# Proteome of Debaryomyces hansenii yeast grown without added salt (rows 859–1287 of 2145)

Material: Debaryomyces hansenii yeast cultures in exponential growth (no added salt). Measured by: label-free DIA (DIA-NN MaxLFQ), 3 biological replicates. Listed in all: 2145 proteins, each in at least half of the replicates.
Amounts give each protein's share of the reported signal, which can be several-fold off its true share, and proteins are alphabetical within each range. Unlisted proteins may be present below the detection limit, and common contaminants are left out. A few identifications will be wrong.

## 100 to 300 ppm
* COQ6 – Ubiquinone biosynthesis monooxygenase COQ6, mitochondrial [Q6BPC5]
* DEHA2F03938g – alcohol dehydrogenase [Q6BMN4]
* DEHA2G12496g – DEHA2G12496p [Q6BI94]
* ORC1 – Origin recognition complex subunit 1 [Q6BSE2]

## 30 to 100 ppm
* ARP4 – Actin-related protein 4 [Q6BXN0]
* ASF1 – Histone chaperone ASF1 [Q6BYE5]
* ATG27 – Autophagy-related protein 27 [Q6BM18]
* CNB1 – Calcineurin subunit B [Q6BWS8]
* COQ3 – Ubiquinone biosynthesis O-methyltransferase, mitochondrial [Q6BLN1]
* CPR6 – Peptidyl-prolyl cis-trans isomerase D [Q6BXZ7]
* DBP10 – ATP-dependent RNA helicase DBP10 [Q6BL34]
* DBP4 – ATP-dependent RNA helicase DBP4 [Q6BXG0]
* DBP9 – ATP-dependent RNA helicase DBP9 [Q6BLM5]
* DDI1 – DNA damage-inducible protein 1 [Q6BK42]
* DEHA2A00814g – DEHA2A00814p [Q6BZJ6]
* DEHA2A01936g – DEHA2A01936p [Q6BZE7]
* DEHA2A02156g – Nuclear pore protein [Q6BZD7]
* DEHA2A02354g – DEHA2A02354p [B5RSP4]
* DEHA2A02882g – DEHA2A02882p [B5RSP7]
* DEHA2A03542g – Dihydroxyacetone kinase [B5RSQ4]
* DEHA2A04862g – Succinate dehydrogenase assembly factor 4, mitochondrial [Q6BZ36]
* DEHA2A04994g – DEHA2A04994p [Q6BZ31]
* DEHA2A05148g – DEHA2A05148p [Q6BZ24]
* DEHA2A05236g – DEHA2A05236p [Q6BZ20]
* DEHA2A05786g – Alpha N-terminal protein methyltransferase 1 [Q6BYZ5]
* DEHA2A06006g – DEHA2A06006p [Q6BYY5]
* DEHA2A06666g – DEHA2A06666p [Q6BYV6]
* DEHA2A06732g – Xaa-Pro aminopeptidase [B5RSR8]
* DEHA2A06776g – Replication protein A subunit [Q6BYV0]
* DEHA2A06952g – Casein kinase II subunit beta [Q6BYU2]
* DEHA2A07040g – ethanolamine-phosphate cytidylyltransferase [Q6BYT8]
* DEHA2A07238g – DEHA2A07238p [Q6BYS8]
* DEHA2A07392g – DEHA2A07392p [Q6BYS2]
* DEHA2A08976g – DEHA2A08976p [Q6BYJ9]
* DEHA2A09240g – DEHA2A09240p [B5RST7]
* DEHA2A09394g – DEHA2A09394p [Q6BYI1]
* DEHA2A09768g – DEHA2A09768p [Q6BYG3]
* DEHA2A09944g – DEHA2A09944p [B5RSU3]
* DEHA2A10758g – DEHA2A10758p [Q6BYB9]
* DEHA2A10956g – DEHA2A10956p [Q6BYB0]
* DEHA2A11066g – Non-specific serine/threonine protein kinase [Q6BYA5]
* DEHA2A11220g – DEHA2A11220p [Q6BY99]
* DEHA2A11528g – DEHA2A11528p [Q6BY85]
* DEHA2A12012g – DEHA2A12012p [Q6BY67]
* DEHA2A12540g – DEHA2A12540p [Q6BY44]
* DEHA2A13574g – Replication factor C subunit 4 [Q6BY00]
* DEHA2A13618g – DNA-directed RNA polymerase subunit [B5RSM9]
* DEHA2A13662g – Casein kinase II subunit alpha [Q6BXZ6]
* DEHA2A13904g – DEHA2A13904p [Q6BXY5]
* DEHA2B01144g – DEHA2B01144p [Q6BXQ4]
* DEHA2B01430g – DEHA2B01430p [Q6BXP1]
* DEHA2B01738g – DEHA2B01738p [Q6BXM8]
* DEHA2B01760g – DEHA2B01760p [Q6BXM7]
* DEHA2B02574g – DEHA2B02574p [Q6BXI9]
* DEHA2B02706g – DEHA2B02706p [Q6BXI5]
* DEHA2B02728g – U3 small nucleolar ribonucleoprotein protein IMP3 [Q6BXI4]
* DEHA2B04620g – Actin cytoskeleton-regulatory complex protein SLA1 [Q6BXA6]
* DEHA2B04994g – DEHA2B04994p [Q6BX90]
* DEHA2B05280g – DEHA2B05280p [Q6BX77]
* DEHA2B05522g – Mitochondrial thiamine pyrophosphate carrier 1 [Q6BX69]
* DEHA2B05874g – DEHA2B05874p [Q6BX53]
* DEHA2B06732g – Endo-1,3(4)-beta-glucanase [Q6BX18]
* DEHA2B07040g – DEHA2B07040p [B5RSX6]
* DEHA2B07128g – DEHA2B07128p [Q6BX01]
* DEHA2B07238g – DEHA2B07238p [Q6BWZ6]
* DEHA2B07282g – 5'-AMP-activated protein kinase subunit gamma [Q6BWZ4]
* DEHA2B07392g – DEHA2B07392p [Q6BWY9]
* DEHA2B07546g – DEHA2B07546p [Q6BWY2]
* DEHA2B08294g – Ribosomal protein [Q6BWV2]
* DEHA2B10186g – DEHA2B10186p [Q6BWM4]
* DEHA2B10472g – DEHA2B10472p [Q6BWL1]
* DEHA2B10538g – U three protein 7 [Q6BWK8]
* DEHA2B10846g – DEHA2B10846p [Q6BWJ4]
* DEHA2B11220g – V-type proton ATPase subunit C [Q6BWI0]
* DEHA2B11242g – DEHA2B11242p [Q6BWH9]
* DEHA2B12078g – DEHA2B12078p [Q6BWE0]
* DEHA2B12122g – DEHA2B12122p [Q6BWD8]
* DEHA2B12584g – DEHA2B12584p [B5RSZ4]
* DEHA2B13398g – Multifunctional methyltransferase subunit trm112 [Q6BW91]
* DEHA2B13970g – DEHA2B13970p [B5RT03]
* DEHA2B14212g – DEHA2B14212p [Q6BW56]
* DEHA2B14784g – low-specificity L-threonine aldolase [Q6BW29]
* DEHA2B14938g – DEHA2B14938p [Q6BW22]
* DEHA2B15774g – 3'-phosphoadenylylsulfate reductase [B5RSW7]
* DEHA2B16434g – DEHA2B16434p [Q6BVV3]
* DEHA2C01408g – DEHA2C01408p [Q6BVM6]
* DEHA2C02068g – DEHA2C02068p [Q6BVJ9]
* DEHA2C02112g – DEHA2C02112p [Q6BVJ7]
* DEHA2C02134g – DEHA2C02134p [Q6BVJ6]
* DEHA2C02376g – Galactose-1-phosphate uridylyltransferase [Q6BVI6]
* DEHA2C02794g – DEHA2C02794p [Q6BVG8]
* DEHA2C04070g – Found in mitochondrial proteome protein 38 [Q6BVA8]
* DEHA2C04554g – Probable NADPH dehydrogenase [Q6BV86]
* DEHA2C04620g – DEHA2C04620p [Q6BV82]
* DEHA2C04708g – Aminomethyltransferase [Q6BV78]
* DEHA2C04950g – DEHA2C04950p [Q6BV67]
* DEHA2C05016g – DEHA2C05016p [B5RT75]
* DEHA2C05104g – DEHA2C05104p [Q6BV61]
* DEHA2C05280g – DEHA2C05280p [Q6BV53]
* DEHA2C05412g – Carbamoyl phosphate synthase arginine-specific large chain [B5RT77]
* DEHA2C05456g – DEHA2C05456p [B5RT79]
* DEHA2C05742g – U3 small nucleolar RNA-associated protein 22 [B5RT80]
* DEHA2C05764g – Terpene cyclase/mutase family member [Q6BV32]
* DEHA2C05940g – DEHA2C05940p [B5RT82]
* DEHA2C06864g – 4-alpha-glucanotransferase [Q6BUY8]
* DEHA2C07304g – DEHA2C07304p [Q6BUW9]
* DEHA2C07766g – DEHA2C07766p [Q6BUV1]
* DEHA2C07964g – DNA helicase [Q6BUU3]
* DEHA2C08712g – V-type proton ATPase subunit a [Q6BUR2]
* DEHA2C08734g – Elongator complex protein 1 [Q6BUR1]
* DEHA2C09746g – Mitochondrial thiamine pyrophosphate carrier 1 [Q6BUL1]
* DEHA2C09878g – DEHA2C09878p [Q6BUK6]
* DEHA2C10054g – NAD-specific glutamate dehydrogenase [Q6BUJ8]
* DEHA2C10472g – non-specific serine/threonine protein kinase [Q6BUI1]
* DEHA2C10736g – DEHA2C10736p [Q6BUG9]
* DEHA2C11110g – DEHA2C11110p [B5RT97]
* DEHA2C11968g – Dolichyl-diphosphooligosaccharide--protein glycosyltransferase subunit 1 [Q6BUC3]
* DEHA2C12452g – DEHA2C12452p [B5RTA6]
* DEHA2C12540g – DEHA2C12540p [Q6BU99]
* DEHA2C12694g – NEDD8-conjugating enzyme UBC12 [B5RTA7]
* DEHA2C12738g – 6-phosphogluconolactonase-like protein [Q6BU90]
* DEHA2C13024g – DEHA2C13024p [Q6BU77]
* DEHA2C13266g – DEHA2C13266p [B5RTB0]
* DEHA2C13354g – Protein-serine/threonine kinase [Q6BU60]
* DEHA2C13596g – DEHA2C13596p [Q6BU50]
* DEHA2C13662g – Arginosuccinase [Q6BU47]
* DEHA2C13882g – DEHA2C13882p [Q6BU37]
* DEHA2C14190g – Mitochondrial aspartate-glutamate transporter AGC1 [Q6BU21]
* DEHA2C14564g – Transcription elongation factor [Q6BU03]
* DEHA2C15070g – DEHA2C15070p [Q6BTY0]
* DEHA2C15312g – Vacuolar protein sorting-associated protein 35 [B5RTC3]
* DEHA2C16544g – Ras-related protein RSR1 [Q6BTR3]
* DEHA2C16632g – DNA helicase [Q6BTQ9]
* DEHA2C16918g – Histone deacetylase [Q6BTP5]
* DEHA2C17336g – Large ribosomal subunit protein bL21m [Q6BTM4]
* DEHA2C17358g – DEHA2C17358p [Q6BTM3]
* DEHA2D02156g – DEHA2D02156p [Q6BTA9]
* DEHA2D02200g – DEHA2D02200p [Q6BTA7]
* DEHA2D02816g – DEHA2D02816p [Q6BT81]
* DEHA2D03212g – DEHA2D03212p [Q6BT63]
* DEHA2D03388g – DEHA2D03388p [Q6BT55]
* DEHA2D04114g – Peptide hydrolase [Q6BT24]
* DEHA2D04972g – Phosphoacetylglucosamine mutase [Q6BSY8]
* DEHA2D05214g – DEHA2D05214p [Q6BSX7]
* DEHA2D06688g – DEHA2D06688p [Q6BSS1]
* DEHA2D07194g – DEHA2D07194p [Q6BSP6]
* DEHA2D08822g – DEHA2D08822p [Q6BSH3]
* DEHA2D09592g – Serine/threonine-protein phosphatase [Q6BSD8]
* DEHA2D09834g – 2-dehydropantolactone reductase [Q6BSC7]
* DEHA2D10934g – DEHA2D10934p [Q6BS81]
* DEHA2D10978g – Translation initiation factor eIF2B subunit beta [Q6BS78]
* DEHA2D11264g – DEHA2D11264p [Q6BS65]
* DEHA2D11682g – Mannosyl-oligosaccharide glucosidase [Q6BS45]
* DEHA2D13464g – Peptidyl-prolyl cis-trans isomerase [Q6BRV8]
* DEHA2D13728g – DEHA2D13728p [Q6BRU6]
* DEHA2D13816g – DEHA2D13816p [Q6BRU2]
* DEHA2D13992g – DEHA2D13992p [Q6BRT4]
* DEHA2D14036g – Small ribosomal subunit protein uS7m [Q6BRT2]
* DEHA2D14608g – DEHA2D14608p [Q6BRQ5]
* DEHA2D15114g – tRNA (uracil(54)-C(5))-methyltransferase [Q6BRN1]
* DEHA2D15444g – DEHA2D15444p [Q6BRL6]
* DEHA2D15576g – Serine/threonine-protein phosphatase [B5RTI9]
* DEHA2D15664g – DEHA2D15664p [Q6BRK5]
* DEHA2D15730g – DEHA2D15730p [Q6BRK2]
* DEHA2D17094g – DEHA2D17094p [Q6BRE3]
* DEHA2D17292g – DEHA2D17292p [Q6BRD2]
* DEHA2D17358g – Multiple RNA-binding domain-containing protein 1 [B5RTK0]
* DEHA2D17996g – Carnitine O-acetyltransferase, mitochondrial [B5RTK8]
* DEHA2D18326g – Non-specific serine/threonine protein kinase [B5RTL6]
* DEHA2D18524g – DEHA2D18524p [Q6BR80]
* DEHA2D18634g – DEHA2D18634p [Q6BR75]
* DEHA2D18722g – Replication factor C subunit 5 [B5RTM7]
* DEHA2D18744g – Peptide-methionine (S)-S-oxide reductase [Q6BR70]
* DEHA2D18920g – DEHA2D18920p [Q6BR62]
* DEHA2E01364g – DEHA2E01364p [Q6BQY4]
* DEHA2E01540g – DEHA2E01540p [Q6BQX5]
* DEHA2E01573g – DEHA2E01573p [Q6BQX3]
* DEHA2E02134g – serine C-palmitoyltransferase [Q6BQU4]
* DEHA2E02970g – DEHA2E02970p [Q6BQR2]
* DEHA2E03366g – Methylenetetrahydrofolate dehydrogenase [NAD(+)] [Q6BQP7]
* DEHA2E03608g – DEHA2E03608p [Q6BQN9]
* DEHA2E04642g – DEHA2E04642p [Q6BQJ9]
* DEHA2E05082g – Small ribosomal subunit protein uS11m [Q6BQH9]
* DEHA2E05148g – DEHA2E05148p [Q6BQH6]
* DEHA2E05478g – Large ribosomal subunit protein uL2m [Q6BQG3]
* DEHA2E05610g – DEHA2E05610p [Q6BQF7]
* DEHA2E06578g – DEHA2E06578p [Q6BQC7]
* DEHA2E08668g – DEHA2E08668p [Q6BQ36]
* DEHA2E08734g – DEHA2E08734p [Q6BQ33]
* DEHA2E09328g – DEHA2E09328p [Q6BQ06]
* DEHA2E09658g – DEHA2E09658p [Q6BPZ5]
* DEHA2E09812g – DNA-directed RNA polymerases I, II, and III subunit RPABC2 [Q6BPY7]
* DEHA2E09922g – Vesicle-fusing ATPase [Q6BPY2]
* DEHA2E10890g – DEHA2E10890p [Q6BPT9]
* DEHA2E11022g – DEHA2E11022p [Q6BPT3]
* DEHA2E11682g – DEHA2E11682p [Q6BPQ4]
* DEHA2E11858g – Electron transfer flavoprotein-ubiquinone oxidoreductase [Q6BPP6]
* DEHA2E12782g – DEHA2E12782p [Q6BPK8]
* DEHA2E12804g – Adenylyl-sulfate kinase [Q6BPK7]
* DEHA2E13794g – DEHA2E13794p [Q6BPG5]
* DEHA2E14036g – Ribosomal RNA small subunit methyltransferase NEP1 [Q6BPF4]
* DEHA2E14234g – DEHA2E14234p [Q6BPE6]
* DEHA2E14586g – Chitin synthase [B5RU14]
* DEHA2E14784g – DEHA2E14784p [Q6BPC3]
* DEHA2E15180g – Non-specific serine/threonine protein kinase [Q6BPA5]
* DEHA2E15620g – Midasin [B5RU18]
* DEHA2E16104g – DEHA2E16104p [Q6BP67]
* DEHA2E16258g – Transmembrane 9 superfamily member [Q6BP62]
* DEHA2E16588g – DEHA2E16588p [B5RU26]
* DEHA2E17006g – Actin-related protein 2/3 complex subunit 4 [Q6BP29]
* DEHA2E17622g – DEHA2E17622p [Q6BP04]
* DEHA2E17864g – DEHA2E17864p [Q6BNZ1]
* DEHA2E17952g – Proline dehydrogenase [Q6BNY7]
* DEHA2E18348g – Mitogen-activated protein kinase [Q6BNX2]
* DEHA2E18656g – DEHA2E18656p [Q6BNV7]
* DEHA2E19206g – Alpha-MPP [Q6BNT0]
* DEHA2E19294g – Homoserine kinase [Q6BNS6]
* DEHA2E19316g – DEHA2E19316p [Q6BNS5]
* DEHA2E19360g – Transcription elongation factor 1 homolog [Q6BNS3]
* DEHA2E19382g – DEHA2E19382p [Q6BNS2]
* DEHA2E19404g – Signal recognition particle 54 kDa protein [Q6BNS1]
* DEHA2E19492g – DEHA2E19492p [Q6BNR7]
* DEHA2E20174g – Transcription initiation factor TFIID subunit 10 [Q6BNN8]
* DEHA2E20570g – Large ribosomal subunit protein mL38 [Q6BNM4]
* DEHA2E20614g – Putative transcription factor kapC [Q6BNM2]
* DEHA2E20834g – DEHA2E20834p [Q6BNL2]
* DEHA2E21318g – Tyrosine--tRNA ligase [B5RU48]
* DEHA2E22286g – Replication factor C subunit 3 [B5RU55]
* DEHA2E22550g – Cyclin-dependent kinases regulatory subunit [Q6BND9]
* DEHA2E22748g – Isocitrate dehydrogenase [Q6BND1]
* DEHA2F00792g – DEHA2F00792p [Q6BN25]
* DEHA2F01232g – DEHA2F01232p [Q6BN04]
* DEHA2F01848g – Protein MAK16 [Q6BMX6]
* DEHA2F02200g – Phosphoserine aminotransferase [Q6BMW0]
* DEHA2F02464g – DEHA2F02464p [Q6BMU9]
* DEHA2F02508g – DEHA2F02508p [Q6BMU7]
* DEHA2F02970g – DEHA2F02970p [Q6BMS6]
* DEHA2F03014g – DEHA2F03014p [B5RU84]
* DEHA2F03718g – non-specific serine/threonine protein kinase [Q6BMP3]
* DEHA2F03894g – Sorting nexin-3 [B5RU87]
* DEHA2F04356g – TBP-associated factor 6 [Q6BML6]
* DEHA2F05016g – DEHA2F05016p [Q6BMJ1]
* DEHA2F05522g – DEHA2F05522p [B5RUA3]
* DEHA2F05632g – V-type proton ATPase subunit [Q6BMG5]
* DEHA2F05764g – DEHA2F05764p [Q6BMF9]
* DEHA2F06622g – DEHA2F06622p [B5RUA7]
* DEHA2F07172g – DEHA2F07172p [B5RUB1]
* DEHA2F07304g – Ceramide very long chain fatty acid hydroxylase [Q6BM96]
* DEHA2F07876g – DEHA2F07876p [Q6BM69]
* DEHA2F08030g – DEHA2F08030p [Q6BM62]
* DEHA2F08074g – DEHA2F08074p [Q6BM60]
* DEHA2F08140g – DEHA2F08140p [Q6BM57]
* DEHA2F08558g – Folylpolyglutamate synthase [Q6BM37]
* DEHA2F08756g – Glycogen synthase kinase 1 [Q6BM28]
* DEHA2F08976g – Methylenetetrahydrofolate reductase [Q6BM19]
* DEHA2F09020g – Malate dehydrogenase [Q6BM17]
* DEHA2F09284g – calcium/calmodulin-dependent protein kinase [Q6BM07]
* DEHA2F09416g – Chromatin modification-related protein [Q6BM01]
* DEHA2F09900g – DEHA2F09900p [Q6BLX7]
* DEHA2F09944g – DEHA2F09944p [Q6BLX4]
* DEHA2F10714g – DEHA2F10714p [Q6BLU2]
* DEHA2F10736g – Acetylglutamate kinase [Q6BLU1]
* DEHA2F11154g – Sidoreflexin [Q6BLS1]
* DEHA2F11352g – Mitochondrial thiamine pyrophosphate carrier 1 [Q6BLR3]
* DEHA2F11902g – DEHA2F11902p [Q6BLP0]
* DEHA2F12144g – DEHA2F12144p [Q6BLM9]
* DEHA2F12606g – DEHA2F12606p [Q6BLL1]
* DEHA2F13596g – DEHA2F13596p [Q6BLG6]
* DEHA2F13860g – DEHA2F13860p [Q6BLF5]
* DEHA2F14058g – DEHA2F14058p [Q6BLE6]
* DEHA2F14674g – Protein transport protein SEC22 [Q6BLC2]
* DEHA2F14784g – Cell division control protein 31 [Q6BLB8]
* DEHA2F14916g – DEHA2F14916p [Q6BLB3]
* DEHA2F15224g – Very long-chain fatty acid transport protein [Q6BL99]
* DEHA2F15708g – DEHA2F15708p [B5RUH5]
* DEHA2F16082g – DEHA2F16082p [Q6BL63]
* DEHA2F16170g – DEHA2F16170p [Q6BL59]
* DEHA2F16478g – DEHA2F16478p [B5RUI0]
* DEHA2F16610g – Prefoldin subunit 3 [Q6BL39]
* DEHA2F17050g – Pyridoxal 5'-phosphate synthase [Q6BL19]
* DEHA2F17732g – DEHA2F17732p [Q6BKZ0]
* DEHA2F18172g – DEHA2F18172p [Q6BKX3]
* DEHA2F18854g – DEHA2F18854p [B5RUJ0]
* DEHA2F19690g – DEHA2F19690p [Q6BKR8]
* DEHA2F20152g – DEHA2F20152p [Q6BKP9]
* DEHA2F21098g – Adenylyl cyclase-associated protein [B5RUK6]
* DEHA2F21494g – DNA replication licensing factor MCM2 [Q6BKJ2]
* DEHA2F21670g – GPN-loop GTPase [Q6BKI5]
* DEHA2F22176g – DEHA2F22176p [Q6BKG4]
* DEHA2F22198g – DEHA2F22198p [Q6BKG3]
* DEHA2F22770g – DEHA2F22770p [Q6BKD8]
* DEHA2F23122g – DEHA2F23122p [Q6BKC5]
* DEHA2F23144g – DEHA2F23144p [Q6BKC4]
* DEHA2F23474g – Actin-related protein 3 [Q6BKA8]
* DEHA2F23540g – DNA-directed RNA polymerase subunit [Q6BKA5]
* DEHA2F23760g – DNA-directed RNA polymerase subunit [Q6BK95]
* DEHA2F24926g – serine C-palmitoyltransferase [Q6BK48]
* DEHA2F24992g – DEHA2F24992p [Q6BK45]
* DEHA2F25080g – 2-dehydropantolactone reductase [Q6BK41]
* DEHA2F25124g – DEHA2F25124p [Q6BK39]
* DEHA2F25212g – DEHA2F25212p [Q6BK35]
* DEHA2F26092g – Large ribosomal subunit protein mL44 [Q6BJZ7]
* DEHA2F26532g – GDP-mannose transporter [W0TYU3]
* DEHA2F26642g – Ribosome assembly protein 1 [Q6BJX4]
* DEHA2G01056g – mRNA stability protein [Q6BJP1]
* DEHA2G01386g – Mitochondrial pyruvate carrier [Q6BJM2]
* DEHA2G01496g – 1-acyl-sn-glycerol-3-phosphate acyltransferase [B5RV15]
* DEHA2G01914g – DEHA2G01914p [Q6BJJ7]
* DEHA2G02508g – DEHA2G02508p [Q6BJG8]
* DEHA2G03542g – Cation-transporting ATPase [B5RV27]
* DEHA2G03652g – DEHA2G03652p [Q6BJB7]
* DEHA2G03938g – Ubiquitin fusion degradation protein 1 [Q6BJA4]
* DEHA2G04356g – DEHA2G04356p [Q6BJ86]
* DEHA2G04994g – DEHA2G04994p [Q6BJ58]
* DEHA2G05082g – DEHA2G05082p [Q6BJ54]
* DEHA2G05236g – DEHA2G05236p [Q6BJ47]
* DEHA2G05324g – Mitochondrial thiamine pyrophosphate carrier 1 [Q6BJ44]
* DEHA2G05346g – DEHA2G05346p [Q6BJ43]
* DEHA2G05544g – HECT-type E3 ubiquitin transferase [Q6BJ34]
* DEHA2G05830g – DEHA2G05830p [Q6BJ21]
* DEHA2G05852g – Proteasome endopeptidase complex [Q6BJ20]
* DEHA2G05918g – Asparaginase [Q6BJ17]
* DEHA2G06138g – DEHA2G06138p [Q6BJ07]
* DEHA2G07062g – DEHA2G07062p [Q6BIW6]
* DEHA2G07106g – DEHA2G07106p [Q6BIW4]
* DEHA2G07238g – DEHA2G07238p [Q6BIV8]
* DEHA2G07282g – DEHA2G07282p [B5RV49]
* DEHA2G07480g – Large ribosomal subunit protein uL23m [Q6BIU8]
* DEHA2G07524g – Large ribosomal subunit protein uL13m [Q6BIU7]
* DEHA2G07832g – DEHA2G07832p [Q6BIT3]
* DEHA2G07920g – DEHA2G07920p [Q6BIS9]
* DEHA2G09108g – P-type Na(+) transporter [Q6BIM8]
* DEHA2G09372g – DEHA2G09372p [Q6BIL7]
* DEHA2G09482g – Ribosomal RNA-processing protein 44 [Q6BIL3]
* DEHA2G09504g – 3,4-dihydroxy-2-butanone 4-phosphate synthase [Q6BIL2]
* DEHA2G09592g – non-specific serine/threonine protein kinase [Q6BIK8]
* DEHA2G09768g – Large ribosomal subunit protein mL50 [Q6BIK0]
* DEHA2G10516g – DEHA2G10516p [B5RUP9]
* DEHA2G10956g – Cysteine desulfurase [Q6BIF2]
* DEHA2G11220g – DEHA2G11220p [B5RUQ5]
* DEHA2G12100g – DEHA2G12100p [Q6BIB4]
* DEHA2G12144g – DEHA2G12144p [Q6BIB2]
* DEHA2G12320g – DEHA2G12320p [Q6BIA3]
* DEHA2G12452g – DEHA2G12452p [Q6BI96]
* DEHA2G12914g – Anthranilate phosphoribosyltransferase [Q6BI72]
* DEHA2G13860g – DEHA2G13860p [B5RUS6]
* DEHA2G13904g – Protein kinase C [Q6BI27]
* DEHA2G14322g – eIF-2B GDP-GTP exchange factor subunit epsilon [Q6BI10]
* DEHA2G14762g – DEHA2G14762p [Q6BHY9]
* DEHA2G15400g – Leukotriene A(4) hydrolase [Q6BHV9]
* DEHA2G15642g – glutamate synthase (NADH) [B5RUT7]
* DEHA2G16236g – DEHA2G16236p [B5RUU0]
* DEHA2G16258g – 37S ribosomal protein S24, mitochondrial [Q6BHR9]
* DEHA2G16654g – DEHA2G16654p [Q6BHQ6]
* DEHA2G17688g – DEHA2G17688p [B5RUU9]
* DEHA2G18502g – Ribosome maturation protein SDO1 [Q6BHH6]
* DEHA2G18854g – Lipoyl synthase, mitochondrial [B5RUV1]
* DEHA2G19074g – DEHA2G19074p [Q6BHF2]
* DEHA2G19778g – DEHA2G19778p [Q6BHB8]
* DEHA2G20306g – GTP cyclohydrolase 1 [Q6BH96]
* DEHA2G20328g – DEHA2G20328p [Q6BH95]
* DEHA2G20438g – DEHA2G20438p [Q6BH90]
* DEHA2G21296g – Vacuolar transporter chaperone complex subunit 4 [Q6BH53]
* DEHA2G21516g – DEHA2G21516p [B5RUX2]
* DEHA2G21560g – choline-phosphate cytidylyltransferase [Q6BH41]
* DEHA2G22286g – Histidine kinase [Q6BH10]
* DEHA2G22572g – DEHA2G22572p [Q6BGZ3]
* DEHA2G23100g – Mitochondrial thiamine pyrophosphate carrier 1 [B5RUZ3]
* DEHA2G23232g – DNA-directed RNA polymerase subunit beta [B5RUZ7]
* DEHA2G23496g – 60S ribosomal export protein NMD3 [Q6BGW0]
* DEHA2G24354g – UDP-N-acetylglucosamine diphosphorylase [Q6BGS3]
* DEHA2G24464g – DEHA2G24464p [Q6BGR6]
* DUT1 – Deoxyuridine 5'-triphosphate nucleotidohydrolase [Q6BRN7]
* ETT1 – Enhancer of translation termination 1 [B5RTW5]
* GLC3 – 1,4-alpha-glucan-branching enzyme [Q6BXN1]
* GUF1 – Translation factor GUF1, mitochondrial [Q6BMV8]
* HEM3 – Porphobilinogen deaminase [Q6BM23]
* HIS6 – 1-(5-phosphoribosyl)-5-[(5-phosphoribosylamino)methylideneamino] imidazole-4-carboxamide isomerase [Q6BUV9]
* ISU1 – Iron sulfur cluster assembly protein 1, mitochondrial [Q6BGU0]
* IWS1 – Transcription factor IWS1 [Q6BQ49]
* KAE1 – tRNA N6-adenosine threonylcarbamoyltransferase [Q6BNC5]
* LIA1 – Deoxyhypusine hydroxylase [Q6BKA6]
* MAK5 – ATP-dependent RNA helicase MAK5 [Q6BV58]
* MDE1 – Methylthioribulose-1-phosphate dehydratase [Q6BIX5]
* MIC60 – MICOS complex subunit MIC60 [Q6BXM9]
* MYO1 – Myosin-1 [Q6BUQ2]
* NCP1 – NADPH--cytochrome P450 reductase [Q6BHL9]
* NMA111 – Pro-apoptotic serine protease NMA111 [Q6BKM0]
* NOP12 – Nucleolar protein 12 [Q6BTS9]
* NOP14 – Probable nucleolar complex protein 14 [Q6BW57]
* NOP9 – Nucleolar protein 9 [Q6BRH3]
* OCA1 – Putative tyrosine-protein phosphatase OCA1 [Q6BLZ8]
* PAM16 – Mitochondrial import inner membrane translocase subunit TIM16 [Q6BXP3]
* PAM18 – Mitochondrial import inner membrane translocase subunit TIM14 [Q6BH37]
* PEX5 – Peroxisomal targeting signal receptor [Q6BM14]
* PHO85 – Negative regulator of the PHO system [Q6BRY2]
* PNS1 – Protein PNS1 [Q6BIV4]
* POX1 – Acyl-coenzyme A oxidase [Q6BRD5]
* RGI1 – Respiratory growth induced protein 1 [Q6BT37]
* RKI1 – Ribose-5-phosphate isomerase [Q6BYI4]
* RLP24 – Ribosome biogenesis protein RLP24 [Q6BH34]
* RMD9 – RNA-binding protein RMD9, mitochondrial [Q6BML3]
* RNA14 – mRNA 3'-end-processing protein RNA14 [Q6BJD8]
* RRP3 – ATP-dependent rRNA helicase RRP3 [Q6BQ61]
* RSM10 – Small ribosomal subunit protein uS10m [Q6BMB3]
* SEC13 – Protein transport protein SEC13 [Q6BIR1]
* SEC23 – Protein transport protein SEC23 [Q6BQT6]
* SEC62 – Translocation protein SEC62 [Q6BI99]
* SEC9 – Protein transport protein SEC9 [Q6BKU3]
* SEY1 – Protein SEY1 [Q6BK59]
* SPB1 – AdoMet-dependent rRNA methyltransferase SPB1 [Q6BNQ8]
* SPB4 – ATP-dependent rRNA helicase SPB4 [Q6BSM3]
* SPC3 – Signal peptidase complex subunit 3 [Q6BPD6]
* SPT4 – Transcription elongation factor SPT4 [Q6BHA5]
* SPT6 – Transcription elongation factor SPT6 [Q6BVE1]
* SRP68 – Signal recognition particle subunit SRP68 [Q6BMV4]
* TAF4 – Transcription initiation factor TFIID subunit 4 [Q6BKB1]
* TRM5 – tRNA (guanine(37)-N1)-methyltransferase [Q6BHN1]
* TRM61 – tRNA (adenine(58)-N(1))-methyltransferase catalytic subunit TRM61 [Q6BX32]
* TRM7 – Putative tRNA (cytidine(32)/guanosine(34)-2'-O)-methyltransferase [Q6BMB4]
* TRM8 – tRNA (guanine-N(7)-)-methyltransferase [Q6BX78]
* TRM82 – tRNA (guanine-N(7)-)-methyltransferase non-catalytic subunit TRM82 [Q6BP03]
* TRR1 – Thioredoxin reductase [Q6BIS1]
* URA6 – Uridylate kinase [Q6BRV7]
* URE2 – Protein URE2 [Q6BM74]
* UTP10 – U3 small nucleolar RNA-associated protein 10 [Q6BXQ6]
* VPS10 – Vacuolar protein sorting/targeting protein 10 [B5RU30]
* YME2 – Mitochondrial escape protein 2 [Q6BKQ1]
* YTM1 – Ribosome biogenesis protein YTM1 [Q6BLS5]